NKIRAS1 (NF-kappa-B inhibitor-interacting Ras-like protein 1), Homo sapiens

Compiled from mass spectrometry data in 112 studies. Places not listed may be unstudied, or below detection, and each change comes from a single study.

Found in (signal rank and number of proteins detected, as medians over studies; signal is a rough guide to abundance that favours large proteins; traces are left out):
* IMR-90 cells [#1900 of 7500 (1 study)]
* iPSC-derived dopaminergic neurons [#2200 of 8800 (1 study)]
* temporal cortex [#1900 of 5300 (1 study)]
* prefrontal cortex [#2600 of 8500 (1 study)]
* hippocampus [#2100 of 5300 (1 study)]
* HFFF2 cells (Homo sapiens with Human betaherpesvirus 5) [#2700 of 6800 (1 study)]
* CA1 region of hippocampus [#2500 of 5300 (1 study)]
* HFFF-TERT fibroblasts (Homo sapiens with human cytomegalovirus) [#2600 of 5800 (1 study)]
* SK-MEL-2 cells [#2900 of 6600 (1 study)]
* A375 cells [#3300 of 8000 (4 studies, 2200 to 4500)]
* testis [#3000 of 5700 (1 study)]
* cerebral cortex [#2900 of 5500 (2 studies, 2900 to 3000)]
* iPSC-derived midbrain dopaminergic neurons [#3300 of 6800 (2 studies, 3000 to 3500)]
* telencephalic organoids [#3200 of 5900 (1 study)]
* SK-N-BE(2) cells [#3700 of 7600 (1 study)]
* Flp-In 293 cells [#3900 of 7700 (1 study)]
* hTERT RPE-1 cells [#4000 of 7800 (2 studies, 3800 to 4100)]
* K029A cells [#3700 of 6600 (1 study)]
* white matter [#3700 of 6900 (1 study)]
* cerebral organoids [#4000 of 7800 (1 study)]
* LM2 cells [#3900 of 7400 (1 study)]
* HT-29 cells [#4000 of 7500 (1 study)]
* glioblastoma cells [#4400 of 8700 (2 studies, 3700 to 5100)]
* fibroblasts (Homo sapiens with human cytomegalovirus) [#3900 of 6600 (1 study)]
* HAP1 cells [#4500 of 8500 (2 studies, 3400 to 5500)]
* MFM223 and MDA-MB-231 cells [#4000 of 6900 (1 study)]
* PANC-1 cells [#4100 of 7200 (2 studies, 4000 to 4300)]
* dermal fibroblasts [#4100 of 7100 (2 studies, 3900 to 4300)]
* PC-3 cells [#4300 of 7700 (2 studies, 4200 to 4500)]
* NB1 cells [#4500 of 8300 (2 studies, 3200 to 5800)]
* HCT116 cells [#4700 of 8700 (5 studies, 4300 to 6000)]
* MAST109 cells [#4800 of 8700 (1 study)]
* colon cancer cells [#4000 of 6100 (1 study)]
* OV81.2 cells [#4400 of 7200 (1 study)]
* HFFF-TERT fibroblasts (Homo sapiens with Human betaherpesvirus 5) [#4300 of 7000 (2 studies, 4300 to 4400)]
* skin fibroblasts [#4400 of 7300 (2 studies, 3500 to 5400)]
* neurons [#3900 of 5800 (1 study)]
* HFFF2 cells [#4300 of 6700 (1 study)]
* HEK293 Flp-In cells [#4800 of 8400 (1 study)]
* KCNR cells [#4900 of 8700 (1 study)]
* double-positive cells [#4000 of 5800 (1 study)]
* HEK293 cells [#5400 of 9800 (2 studies, 5300 to 5500)]
* articular chondrocytes [#4700 of 7200 (1 study)]
* SH-SY5Y cells [#5100 of 8400 (7 studies, 1600 to 5500)]
* MIA PaCa-2 cells [#4700 of 7000 (1 study)]
* MDA-MB-231 cells [#4700 of 6800 (4 studies, 3000 to 5200)]
* iPSC-derived neuronal cells [#4900 of 7600 (1 study)]
* 1321N1 cells [#5900 of 11000 (1 study)]
* RKO cells [#4900 of 7300 (1 study)]
* VCaP cells [#4800 of 7100 (1 study)]
* HT-1080 cells [#5300 of 8500 (2 studies, 5200 to 5500)]
* HEK293T cells [#5200 of 8100 (1 study)]
* Mast97 cells [#5400 of 8700 (1 study)]
* A549 cells [#5200 of 8000 (3 studies, 4200 to 5300)]
* mammary xenograft tumor (Homo sapiens with Mus musculus) [#5300 of 8100 (1 study)]
* U2OS cells [#5500 of 8700 (1 study)]
* SK-MEL-147 cells [#5400 of 8000 (1 study)]
* medulloblastoma [#5500 of 8200 (1 study)]
* medulloblastoma tumor [#5600 of 8300 (1 study)]
* Huh7 cells [#6300 of 10000 (2 studies, 5300 to 7300)]
* prostate cancer cells [#6200 of 9600 (1 study)]
* SK-MEL-28 cells [#6700 of 11000 (1 study)]
* T-REx-293 cells [#6200 of 8900 (1 study)]
* LS180 cells [#7100 of 11000 (1 study)]

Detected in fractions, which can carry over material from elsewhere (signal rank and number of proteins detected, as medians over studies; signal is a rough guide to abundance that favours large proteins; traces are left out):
* cerebral cortex, sarkosyl-insoluble fraction [#430 of 1800 (1 study)]
* angular gyrus, sarkosyl-insoluble fraction [#1700 of 7500 (1 study)]

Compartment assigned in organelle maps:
* cytosol, including cytoskeleton [MCF7 cells]
* cytoplasm [liver]
* cytosol [HEK293 cells]

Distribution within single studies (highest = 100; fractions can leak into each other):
* autonomic ganglia cancer cell lines 100, skin cancer cell lines 88, soft tissue cancer cell lines 78, bone cancer cell lines 75, down to thyroid cancer cells 42
* LCC2 cells 100, HCC1954 cells 79, SK-BR-3 cells 75, BT-549 cells 62, down to HCC1187 cells 37
* HCC1419 cells 100, BT-20 cells 95, T47D cells 86, MDA-MB-157 cells 76, down to CAL-51 cells 54
* SUM185PE cells 100, MDA-MB-231 cells 85, MDA-MB-453 cells 76, BT-549 cells 68, down to HCC1937 cells 40
* SH-4 cells 100, SK-MEL-1 cells 85, SK-MEL-3 cells 63, A375 cells 36, down to RPMI-7951 cells 2
* TALL-104 cells 100, COG-LL-332h cells 99, A3 cells 94, MN-60 cells 91, down to HPB-ALL cells 29

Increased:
* EBV infection (2 days) vs uninfected — primary B cells isolated from human peripheral blood and cultured — 1.8-fold (n=3)
* cortical organoids (IDMA medium) vs undifferentiated iPSCs — 10-week cortical organoids differentiated from human induced pluripotent stem cells vs human induced pluripotent stem cells (UCLiOO017-A-1 line) — quantified only in IDMA organoid (n=3)
* cortical organoids (BrainPhys medium) vs undifferentiated iPSCs — 10-week cortical organoids differentiated from human induced pluripotent stem cells vs human induced pluripotent stem cells (UCLiOO017-A-1 line) — quantified only in BrainPhys organoid (n=3)
* covalent PIN1 inhibitor CL41 vs DMSO — cultured human cells — 1.3-fold (n=2)
* 5 µM FRB44 vs untreated — patient-derived GNS166 glioma stem cells cultured as adherent neural stem cell cultures — 1.7-fold (n=4)
* 5 µM FRB56 vs untreated — patient-derived GNS166 glioma stem cells cultured as adherent neural stem cell cultures — 1.9-fold (n=4)
* BRG1 knockout after 8 months vs early time point — human HCT116 colorectal cancer cells — 1.7-fold (n=2)
* MLN4924 (2 µM, 24 h) vs DMSO — human HEK293T cells — 2.3-fold (n=3)
* chronic heat stress 39 °C for 1 day vs 37 °C, wild type — human HEK293T cells — 1.7-fold (n=3)
* chronic heat stress 39 °C for 4 days vs 37 °C, wild type — human HEK293T cells — 1.7-fold (n=3)
* chronic heat stress 39 °C for 4 days vs 37 °C, Hsp90α knockout — human HEK293T cells — 1.5-fold (n=3)
* elesclomol with CuCl2 vs vehicle (DMSO) — human HT-1080 fibrosarcoma cells — 1.6-fold (n=3)
* NCGC-6782 (1 µM, 24 h) vs DMSO — human HT-1080 cells — 2.1-fold (n=4)
* day 1 vs day 0 of neuronal differentiation — H9 human embryonic stem cells differentiating into induced neurons by NGN2 induction — 1.3-fold (n=2)
* day 2 vs day 0 of neuronal differentiation — H9 human embryonic stem cells differentiating into induced neurons by NGN2 induction — 1.9-fold (n=2)
* day 4 vs day 0 of neuronal differentiation — H9 human embryonic stem cells differentiating into induced neurons by NGN2 induction — 1.7-fold (n=2)
* day 6 vs day 0 of neuronal differentiation — H9 human embryonic stem cells differentiating into induced neurons by NGN2 induction — 1.9-fold (n=2); this study has 3 more such comparisons
* day 14 of neuronal induction vs undifferentiated iPSCs — human iPSC-derived cells carrying doxycycline-inducible NGN2, cultured feeder-free — quantified only in Day 14 neurons (n=3)
* day 60 vs day 5 of maturation, cTnC D65A mutant — human iPSC-derived cardiomyocytes — quantified only in D65A day 60 flat (n=3)
* day 3 of neuronal differentiation vs undifferentiated iPSCs — human KOLF2.1J iPSCs differentiated into neurons in culture — 2.8-fold (n=5)
* day 7 of neuronal differentiation vs undifferentiated iPSCs — human KOLF2.1J iPSCs differentiated into neurons in culture — 4.5-fold (n=5)
* day 10 of neuronal differentiation vs undifferentiated iPSCs — human KOLF2.1J iPSCs differentiated into neurons in culture — 5.6-fold (n=5)
* day 14 of neuronal differentiation vs undifferentiated iPSCs — human KOLF2.1J iPSCs differentiated into neurons in culture — 8.5-fold (n=5); this study has 2 more such comparisons
* chronic BRAF-inhibitor resistant vs parental, both DMSO-treated — human K029A melanoma cells — 1.4-fold (n=3)
* pitavastatin plus GGPP vs pitavastatin alone, in BRAF-inhibitor resistant cells — human K029A melanoma cells — 1.5-fold (n=3)
* lymphocyte-rich hepatocellular carcinoma vs adjacent normal tissue — formalin-fixed paraffin-embedded liver tissue from patients with hepatocellular carcinoma — 4.7-fold (n=13)
* LNCaP prostate cancer cells vs benign RWPE-1 cells, both in MEM — human LNCaP prostate cancer cells vs human RWPE-1 benign prostate epithelial cells — 2.1-fold (n=3)
* PC3 prostate cancer cells vs benign RWPE-1 cells, both in MEM — human PC3 prostate cancer cells vs human RWPE-1 benign prostate epithelial cells — 3.1-fold (n=3)
* day 8 vs day 0 of neuronal induction, 2D culture — human ReNcell neural stem cells differentiated into neurons — 1.6-fold (n=2)
* day 18 vs day 0 of neuronal induction, 2D culture — human ReNcell neural stem cells differentiated into neurons — 1.6-fold (n=2)
* day 18 vs day 0 of neuronal induction, 3D culture — human ReNcell neural stem cells differentiated into neurons — 1.6-fold (n=2)
* palbociclib alone (enlarged) vs palbociclib plus Torin1 for 6 days — human RPE1 cells arrested in G1 with palbociclib — 1.4-fold (n=3)

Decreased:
* gefitinib (48 h) vs untreated, both with BCL6 siRNA — human A431 epidermoid carcinoma cells — 1.3-fold (n=3)
* triple-negative breast tumor vs matched adjacent non-tumor tissue — surgically resected breast tissue from patients with triple-negative breast cancer — 2.2-fold (n=9)
* FBL knockdown vs scrambled control, 96 h — cultured human cells — 1.7-fold (n=3)
* indisulam (24 h) vs DMSO — human HCT116 cells — 2.4-fold (n=6)
* NDUFB10 knockout vs wild type — human HEK293T cells — 1.9-fold (n=3)
* PHD2 and GSTP1 double knockout vs control — human HT29 colorectal cancer cells — 1.7-fold (n=3)
* iPSC 201B7 vs parental dermal fibroblasts — human induced pluripotent stem cells 201B7 vs human dermal fibroblasts HDF1388 in culture — 4.6-fold (n=3)
* pitavastatin (24 h) vs DMSO, in BRAF-inhibitor resistant cells — human K029A melanoma cells — 1.7-fold (n=3)
* compound T (48 h) vs DMSO — human LNCaP cells — 1.9-fold (n=3)
* palbociclib (7 days) vs DMSO, in serum-containing medium — human MDA-MB-231 breast cancer cells — 1.4-fold (n=2)
* IFN-γ (48 h) vs no IFN-γ, both with negative control siRNA — human NCI-H1944 lung adenocarcinoma cells — 1.4-fold (n=3)
* IFN-γ (24 h) vs no IFN-γ, both with PTP4A1 siRNA — human NCI-H1944 lung adenocarcinoma cells — 1.3-fold (n=3)
* IFN-γ (48 h) vs no IFN-γ, both with PTP4A1 siRNA — human NCI-H1944 lung adenocarcinoma cells — 1.6-fold (n=3)
* day 59 duct-like organoids vs day 13 pancreatic progenitors — pancreatic cells differentiated in vitro from human embryonic stem cell line HUES8 — 1.4-fold (n=3)
* compound T (48 h) vs DMSO — human PC3 cells — 2.2-fold (n=3)
* 10 µM TBBPA vs DMSO (8 days) — in vitro differentiated human SGBS adipocytes — 1.8-fold (n=4)
* 10 µM TCBPA vs DMSO (8 days) — in vitro differentiated human SGBS adipocytes — 1.5-fold (n=4)

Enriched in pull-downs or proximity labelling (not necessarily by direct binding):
* wild-type GCase pull-down vs empty vector control — anti-FLAG pull-downs from human Flp-In T-REx HEK293 cells inducibly expressing V5-FLAG-tagged GCase or empty vector — 3.6-fold (n=2)
* L444P GCase pull-down vs empty vector control — anti-FLAG pull-downs from human Flp-In T-REx HEK293 cells inducibly expressing V5-FLAG-tagged GCase or empty vector — 3.6-fold (n=2)

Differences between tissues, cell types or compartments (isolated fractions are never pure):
* nucleus vs cytosol, resting cells — Homo sapiens CD4+ T cells — 3.2-fold lower (n=3)
* membrane/organelle fraction vs cytosol, resting cells — Homo sapiens CD4+ T cells — 2.2-fold lower (n=3)